Homo sapiens LCP2 (Lymphocyte cytosolic protein 2)

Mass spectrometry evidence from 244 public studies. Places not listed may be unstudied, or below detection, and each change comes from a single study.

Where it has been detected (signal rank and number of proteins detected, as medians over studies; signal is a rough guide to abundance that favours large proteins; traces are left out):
thymus; rank 270 of 3100 (1 study)
induced regulatory T cells; rank 310 of 3500 (1 study)
platelets; rank 320 of 3100 (7 studies, 160 to 680)
CD8+ CAR-T cells; rank 480 of 6400 (1 study)
blood platelets; rank 310 of 2600 (4 studies, 200 to 420)
CD4+CCR6+ T cells; rank 520 of 5000 (1 study)
OCI cells; rank 400 of 2900 (1 study)
peripheral blood mononuclear cells; rank 650 of 5900 (5 studies, 400 to 3500)
iPSC-derived microglia; rank 720 of 6500 (3 studies, 540 to 1100)
activated CD4+ T cells; rank 530 of 3400 (1 study)
MOLT-16 cells; rank 540 of 3400 (1 study)
CD8+ T cell clones; rank 500 of 2800 (1 study)
CD4+ T cells; rank 710 of 5200 (4 studies, 550 to 3500)
HEL cells; rank 740 of 5500 (1 study)
umbilical cord blood; rank 470 of 2200 (1 study)
skin-derived mast cells; rank 690 of 4100 (1 study)
CD3+ T cells; rank 610 of 3100 (1 study)
UT-7 cells; rank 850 of 5900 (1 study)
blood serum; rank 410 of 1300 (1 study)
MEG-01 cells; rank 970 of 7300 (2 studies, 790 to 1100)
T cells; rank 700 of 3700 (7 studies, 380 to 1800)
naive T cells; rank 870 of 5400 (1 study)
KG-1 cells; rank 940 of 6000 (1 study)
leukocytes; rank 360 of 880 (1 study)
intermediate monocytes; rank 790 of 4100 (1 study)
T-ALL cells; rank 1100 of 7500 (1 study)
THP-1 cells (Homo sapiens with Mycobacterium marinum); rank 720 of 3100 (1 study)
memory T cells; rank 970 of 5500 (1 study)
monocytes; rank 710 of 2900 (4 studies, 670 to 1200)
regulatory T cells; rank 740 of 3100 (1 study)
HSB-2 cells; rank 780 of 3300 (1 study)
spleen; rank 780 of 3200 (1 study)
KG-1a cells; rank 1100 of 6000 (1 study)
CD34+ hematopoietic stem/progenitor cells; rank 1200 of 7000 (1 study)
conventional CD4+ T cells; rank 770 of 3000 (1 study)
U1 cells (Homo sapiens with Human immunodeficiency virus 1); rank 1200 of 6400 (1 study)
TEX cells; rank 1300 of 6800 (1 study)
CD8+ T cells; rank 800 of 2600 (3 studies, 340 to 890)
OCI-AML3 cells; rank 1100 of 4300 (3 studies, 700 to 1600)
blood neutrophils; rank 1000 of 3800 (9 studies, middle half 890 to 1100)
mobilized peripheral blood CD34+ cells; rank 1600 of 8300 (1 study)
infected red blood cells (Plasmodium falciparum with Homo sapiens); rank 750 of 1900 (1 study)
leukemic stem/progenitor cells; rank 1600 of 7800 (1 study)
AML blasts; rank 1400 of 5800 (2 studies, 990 to 1700)
PLB-985 cells; rank 1400 of 5900 (1 study)
U937 cells; rank 1300 of 5400 (6 studies, 940 to 1600)
LOUCY cells; rank 1100 of 3600 (1 study)
AML cells; rank 1400 of 6000 (3 studies, 1200 to 2400)
microglia; rank 1600 of 7200 (1 study)
tumor-associated macrophages; rank 1300 of 4700 (2 studies, 1200 to 1300)
neutrophils; rank 1000 of 3000 (4 studies, 740 to 1100)
HMy2.C1R cells; rank 1700 of 7700 (1 study)
lymphoma cell lines; rank 2000 of 9100 (1 study)
monocyte-derived macrophages; rank 1500 of 5000 (8 studies, middle half 1300 to 1500)
CCRF-CEM cells; rank 1300 of 3600 (1 study)
MOLM-13 cells; rank 1600 of 5800 (3 studies, 1200 to 2100)
Jurkat cells; rank 1600 of 5900 (18 studies, middle half 1300 to 2100)
skin mast cells; rank 1200 of 2900 (1 study)
PEER cells; rank 1300 of 3400 (1 study)
hematopoietic stem cells; rank 1300 of 3500 (1 study)
monocyte-derived dendritic cells; rank 1000 of 2100 (1 study)
P12-ICHIKAWA cells; rank 1300 of 3300 (1 study)
THP-1 cells; rank 1700 of 5500 (14 studies, middle half 1500 to 2100)
monocytes (Homo sapiens with Zika virus); rank 1200 of 2800 (1 study)
peripheral blood leukocytes; rank 1500 of 4100 (1 study)
low-density neutrophils; rank 1300 of 3200 (1 study)
adipose tissue mast cells; rank 1300 of 3000 (1 study)
LP-1 cells; rank 2100 of 8100 (1 study)
KBM-7 cells; rank 2100 of 7500 (1 study)
SET-2 cells; rank 1900 of 5900 (1 study)
iPSC-derived macrophages; rank 1700 of 4500 (4 studies, 820 to 1900)
gingival crevicular fluid (Homo sapiens with microbial community); rank 1200 of 2500 (1 study)
HEL92.1.7 cells; rank 1900 of 5800 (1 study)
MM.1S cells; rank 1900 of 5600 (8 studies, middle half 1300 to 2100)
MV4-11 cells; rank 2000 of 6300 (6 studies, 1300 to 2200)
sputum; rank 1300 of 2600 (1 study)
HL-60 cells; rank 1900 of 5500 (4 studies, 660 to 4000)
bronchoalveolar lavage fluid; rank 1800 of 4600 (1 study)
pancreatic tumor; rank 2400 of 8200 (2 studies, 1900 to 2900)
ML-2 cells; rank 2000 of 5800 (1 study)
surgical drain fluid; rank 1100 of 1700 (1 study)
colorectal tumor; rank 2700 of 10000 (1 study)
RPMI-8226 cells; rank 2200 of 6200 (2 studies, 2100 to 2200)
PL-21 cells; rank 2100 of 5700 (1 study)
THP-1 macrophages; rank 2000 of 4800 (8 studies, middle half 1600 to 2200)
THP-1 cells (Homo sapiens with Semliki Forest virus); rank 2000 of 4900 (1 study)
pleura; rank 2100 of 5500 (1 study)
JJN-3 cells; rank 2600 of 8400 (1 study)
CD4+ CAR-T cells; rank 2100 of 5100 (1 study)
thrombus; rank 1400 of 2300 (1 study)
THP-1 macrophages (Homo sapiens with Vaccinia virus); rank 2500 of 7200 (1 study)
K562 cells; rank 2500 of 7100 (11 studies, middle half 2300 to 3200)
ALL-SIL cells; rank 1700 of 3300 (1 study)
circulating osteoprogenitor cells; rank 1600 of 2900 (1 study)
macrophages; rank 1800 of 3600 (2 studies, 1400 to 2300)
skin; rank 2100 of 4700 (1 study)
peripheral blood leukemia cells; rank 2300 of 5600 (3 studies, 2300 to 2700)
tonsil; rank 2200 of 5000 (1 study)
CD34+ bone marrow cells; rank 2000 of 4100 (1 study)
esophagus; rank 2400 of 5900 (2 studies, 1400 to 3400)
tumor interstitial fluid; rank 1500 of 2200 (1 study)
MM6 cells; rank 2400 of 5900 (1 study)
bone marrow leukemic blasts; rank 1500 of 2200 (1 study)
vertebra; rank 2400 of 5700 (1 study)
OCI-AML5 cells; rank 2400 of 5900 (1 study)
MUTZ-3 cells; rank 2100 of 4200 (1 study)
OCI-AML2 cells; rank 2400 of 5200 (2 studies, 1900 to 2800)
SK-N-BE(2) cells; rank 3000 of 7600 (1 study)
melanoma tumor; rank 1800 of 2700 (1 study)
oral squamous cell carcinoma; rank 2300 of 4600 (1 study)
melanoma; rank 2700 of 6100 (2 studies, 2600 to 2800)
lung tumor; rank 2800 of 6600 (3 studies, 1200 to 3300)
EOL-1 cells; rank 2700 of 5900 (1 study)
Mono-Mac-6 cells; rank 2700 of 6000 (1 study)
lung; rank 3300 of 8800 (3 studies, 2100 to 4000)
B cells; rank 2400 of 4400 (2 studies, 1100 to 3600)
MOLT-4 cells; rank 2700 of 5600 (2 studies, 1800 to 3700)
pelvis; rank 2700 of 5400 (1 study)
liver metastasis; rank 3100 of 7000 (1 study)
NB4 cells; rank 2600 of 4900 (2 studies, 1700 to 3500)
peripheral blood AML blasts; rank 2800 of 5500 (1 study)
SIG-M5 cells; rank 2900 of 5800 (1 study)
pelvis bone marrow; rank 2900 of 5500 (1 study)
NCI-H929 cells; rank 3600 of 8500 (1 study)
carotid atherosclerotic plaque; rank 2600 of 4400 (1 study)
head and neck squamous cell carcinoma tumor; rank 3800 of 9200 (1 study)
breast tumor; rank 3000 of 5800 (2 studies, 2700 to 3300)
NALM-6 cells; rank 3600 of 8100 (1 study)
RS4;11 cells; rank 3100 of 5800 (1 study)
skull; rank 2900 of 5100 (1 study)
acute myeloid leukemia cells; rank 2700 of 4300 (1 study)
ME-1 cells; rank 3100 of 5800 (1 study)
Kasumi-1 cells; rank 2800 of 4500 (3 studies, 2300 to 2900)
bone marrow plasma cells; rank 3300 of 5900 (1 study)
SEM cells; rank 3800 of 8100 (1 study)
colon; rank 2900 of 4800 (3 studies, 600 to 3900)
OPM-2 cells; rank 3800 of 8100 (1 study)
skull bone marrow; rank 2800 of 4300 (1 study)
SD-1 cells; rank 3300 of 5700 (1 study)
liver; rank 3800 of 7000 (3 studies, 3300 to 4000)
vertebra bone marrow; rank 3400 of 5400 (1 study)
metastatic pancreatic ductal adenocarcinoma tumor; rank 3800 of 7000 (1 study)
colon mucosa; rank 3300 of 4900 (1 study)
ovarian tumor; rank 4400 of 7300 (3 studies, 4300 to 4900)
jejunal mucosa; rank 4200 of 6400 (1 study)
colorectal adenoma; rank 4200 of 6300 (2 studies, 3500 to 4800)
synovial membrane; rank 4400 of 7000 (1 study)
breast; rank 4600 of 7300 (1 study)
SKM-1 cells; rank 4200 of 6000 (1 study)
jejunal enterocytes; rank 4300 of 6200 (1 study)
SK-MEL-28 cells; rank 5800 of 11000 (1 study)
Merkel cell carcinoma xenograft tumor (Homo sapiens with Mus musculus); rank 5900 of 11000 (1 study)
cultured cancer cells; rank 5400 of 8300 (1 study)

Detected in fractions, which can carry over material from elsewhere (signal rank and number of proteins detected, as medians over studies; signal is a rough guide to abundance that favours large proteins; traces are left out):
KE-37 cells, centrosomes; rank 350 of 3000 (1 study)
blood plasma, depleted of abundant proteins; rank 400 of 3500 (2 studies, 230 to 560)
blood plasma, extracellular vesicles; rank 310 of 1700 (2 studies, 250 to 370)
Jurkat cells, extracellular vesicles; rank 740 of 4100 (2 studies, 520 to 960)

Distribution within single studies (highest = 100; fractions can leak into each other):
haematopoietic and lymphoid cancer cell lines 100, upper aerodigestive tract cancer cell lines 13, autonomic ganglia cancer cell lines 12, skin cancer cell lines 12, down to thyroid cancer cells 4
Kupffer cells 100, liver sinusoidal endothelial cells 2
UT-7 cells 100, KG-1 cells 87, KG-1a cells 74, PLB-985 cells 50, down to SKM-1 cells 6
TALL-104 cells 100, MOLT-16 cells 70, COG-LL-317 cells 63, CCRF-HSB-2 cells 58, down to MN-60 cells 12
stromal vascular fraction 100, white adipose tissue 41
Jurkat cells 100, K562 cells 33, SK-MEL-2 cells 10
NOMO-1 cells 100, MOLM-16 cells 44, K562 cells 32

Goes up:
24 h after induction vs uninduced, both DMSO vehicle [chromatin fraction of human BLaER1 cells]: 4.1-fold (n=3)
COVID-19 patients vs healthy controls [high-abundance-protein-depleted serum from adult humans]: 1.4-fold (n=7)
14 days on 2D polystyrene vs day 0 [CD34-positive hematopoietic stem cells from mobilized peripheral blood of healthy donors, expanded in vitro]: 1.9-fold (n=4)
sodium butyrate plus IL-5 (5 days) vs undifferentiated [human HL-60 clone 15 cells]: 1.5-fold (n=4)
activation for 6 h vs unstimulated [human Jurkat T cells]: 1.7-fold (n=3)
activation for 18 h vs unstimulated [human Jurkat T cells]: 3.3-fold (n=3)
lymphocyte-rich hepatocellular carcinoma vs adjacent normal tissue [formalin-fixed paraffin-embedded liver tissue from patients with hepatocellular carcinoma]: 3.3-fold (n=13)
CAF-induced MDSC vs immature dendritic cells [monocyte-derived myeloid cells from healthy human blood donors]: 3.5-fold (n=3)
DOT1L inhibitor vs DMSO [human OCI-Ly8 diffuse large B cell lymphoma cells]: 1.5-fold (n=4)
signet ring carcinoma cells vs non-cancerous epithelial cells [laser-microdissected cells from formalin-fixed prostate tissue of a patient with signet ring cell carcinoma]: quantified only in signet ring cells (n=3)
CDS2 knockout vs control sgRNA [human SK-MEL-2 melanoma cells]: 3.1-fold (n=4)
periprosthetic joint infection vs non-infectious arthroplasty failure [sonicate fluid from arthroplasty components removed at revision surgery from people]: 3.1-fold (n=24)
LPS (100 ng/ml, 8 h) vs unstimulated [PMA-differentiated human THP-1 cells expressing dCas9-KRAB (CRISPRi)]: 1.7-fold (n=6)
heat-inactivated MVA (12 h) vs mock-infected (12 h) [PMA-differentiated human THP-1 macrophages]: 1.6-fold (n=2)
LPS + IFNγ (48 h) vs PBS control [PMA-differentiated human THP-1 macrophages]: 5.2-fold (n=4)
TNF plus Smac mimetic plus IDN-6556 (7 h) vs untreated [culture supernatant of human U937 cells]: 1.9-fold (n=4)
prostratin vs untreated [human U937 promonocytic cells]: 1.4-fold (n=3)

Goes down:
ML-792 (SUMOi) vs DMSO, 24 h after induction [chromatin fraction of human BLaER1 cells]: 2.5-fold (n=3)
late basophilic stage vs proerythroblast/early basophilic stage [FACS-sorted erythroid cells from in vitro differentiation of human CD34+ hematopoietic stem and progenitor cells]: 1.7-fold (n=4)
polychromatophilic stage vs late basophilic stage [FACS-sorted erythroid cells from in vitro differentiation of human CD34+ hematopoietic stem and progenitor cells]: 1.7-fold (n=4)
day 11 vs day 7 of culture [human hematopoietic stem cells cultured ex vivo]: 3.9-fold (n=4)
imatinib-resistant ImR vs parental K562, both drug-free [human K562 chronic myeloid leukemia cells and their imatinib-resistant derivative ImR]: 1.8-fold (n=4)
imatinib vs untreated in K562 [human K562 chronic myeloid leukemia cells and their imatinib-resistant derivative ImR]: 1.5-fold (n=4)
LIN28A overexpression vs empty vector [human K562 cells stably transduced with a lentiviral vector]: 1.4-fold (n=3)
20 nm ammonium gold nanoparticles (15 µg/mL, 24 h) vs untreated [undifferentiated human THP-1 monocytic cells]: 1.6-fold (n=3)
DON vs untreated [human U1 promonocytic cells latently infected with HIV-1]: 1.3-fold (n=3)
DON plus prostratin vs untreated [human U1 promonocytic cells latently infected with HIV-1]: 1.3-fold (n=3)

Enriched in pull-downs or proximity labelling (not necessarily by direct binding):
StcE E447D pull-down vs unenriched lysate [StcE E447D mucin pull-downs from human K562 leukemia cell lysate vs human K562 leukemia cell lysate]: 12-fold (n=3)
BirA-KINDLIN3 vs wild type, both with biotin [streptavidin pull-downs from human NB4 promyelocytic leukemia cells differentiated with ATRA for 7 days]: quantified only in BirA-KINDLIN3 + biotin (n=3)

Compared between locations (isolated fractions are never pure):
immune-enriched vs tumor-enriched cellular neighborhood [archival FFPE triple-negative breast cancer tissue, laser-microdissected cellular neighborhoods]: 12-fold higher (n=4)
nucleus vs cytosol, resting cells [Homo sapiens CD4+ T cells]: 3.3-fold lower (n=3)
membrane/organelle fraction vs cytosol, resting cells [Homo sapiens CD4+ T cells]: 2.7-fold lower (n=3)
CD8+ T cells vs B cells [Homo sapiens]: 5.5-fold higher (n=4)
30,000 g pellet vs 10,000 g pellet [extracellular vesicles from conditioned medium of human Jurkat cells]: 1.7-fold higher (n=3)
100,000 g pellet vs 10,000 g pellet [extracellular vesicles from conditioned medium of human Jurkat cells]: 2.5-fold higher (n=3)
monocytes vs CD8+ T cells [Homo sapiens]: 2-fold lower (n=4)
whole adipose tissue vs stromal vascular fraction [Homo sapiens]: 2.4-fold lower (n=7)

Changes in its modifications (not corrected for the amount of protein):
S207 phosphorylation (Q13094): activation for 18 h vs unstimulated [human Jurkat T cells]: 1.7-fold higher (n=3)
S207 phosphorylation (Q13094): SCF (8 min) vs untreated [human skin-derived mast cells cultured from skin]: 2.6-fold lower (n=3)
S207 phosphorylation (Q13094): SCF (30 min) vs untreated [human skin-derived mast cells cultured from skin]: 3.6-fold lower (n=3)
S207 phosphorylation (Q13094): SCF (8 min) vs untreated [human skin-derived mast cells cultured from foreskin tissue]: 2.6-fold lower (n=3)
S207 phosphorylation (Q13094): SCF (30 min) vs untreated [human skin-derived mast cells cultured from foreskin tissue]: 3.6-fold lower (n=3)
S298 phosphorylation (Q13094): SCF (8 min) vs untreated [human skin-derived mast cells cultured from skin]: 2.2-fold lower (n=3)
S298 phosphorylation (Q13094): SCF (30 min) vs untreated [human skin-derived mast cells cultured from skin]: 2.1-fold lower (n=3)
S298 phosphorylation (Q13094): SCF (8 min) vs untreated [human skin-derived mast cells cultured from foreskin tissue]: 2.2-fold lower (n=3)
S298 phosphorylation (Q13094): SCF (30 min) vs untreated [human skin-derived mast cells cultured from foreskin tissue]: 2.1-fold lower (n=3)
T341 phosphorylation (Q13094): SCF (8 min) vs untreated [human skin-derived mast cells cultured from skin]: 3.9-fold higher (n=3)
Y483 phosphotyrosine (Q13094): CRP-XL (10 µg/ml, 5 min) vs resting [washed blood platelets from healthy adult volunteers]: 2.8-fold higher (n=5)